== Proteins co-purifying with FLAG-tagged ATP6AP1 in human HEK293 cells under ethanol solvent control ==

ATP6AP1, also called Ac45, is an accessory subunit of the vacuolar-type H+-ATPase (v-ATPase), the proton pump that acidifies lysosomes and other organelles. HEK293 cells expressing ATP6AP1-FLAG for 96 h in ethanol-containing medium were subjected to anti-FLAG immunoprecipitation. Untransfected cells treated with ethanol and put through the same pull-down serve as the background control.

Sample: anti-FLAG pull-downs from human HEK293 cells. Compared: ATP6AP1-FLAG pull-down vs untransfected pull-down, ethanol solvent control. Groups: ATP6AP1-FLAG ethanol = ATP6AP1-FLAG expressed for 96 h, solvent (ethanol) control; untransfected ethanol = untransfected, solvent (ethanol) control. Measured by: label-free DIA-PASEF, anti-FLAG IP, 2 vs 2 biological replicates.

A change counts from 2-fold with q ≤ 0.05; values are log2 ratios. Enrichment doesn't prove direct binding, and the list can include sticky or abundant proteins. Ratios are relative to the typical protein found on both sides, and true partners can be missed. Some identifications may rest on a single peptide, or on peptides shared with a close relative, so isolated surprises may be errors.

Of 1907 proteins tested, 3 were enriched.

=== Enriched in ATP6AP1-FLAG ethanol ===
Atp6v0d1: +3.8, 2/2 agree; Vma21: +2.7, 2/2 agree.

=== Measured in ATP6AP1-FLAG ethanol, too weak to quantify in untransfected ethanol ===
Atp6ap1: 2/2 replicates.

The V0 sector subunit d1 and the ER assembly factor VMA21 co-purify with the bait, consistent with ATP6AP1 joining the membrane V0 sector during v-ATPase assembly in the endoplasmic reticulum. Identifications were matched to mouse sequence entries, so the names given are those of the mouse orthologues of these human proteins.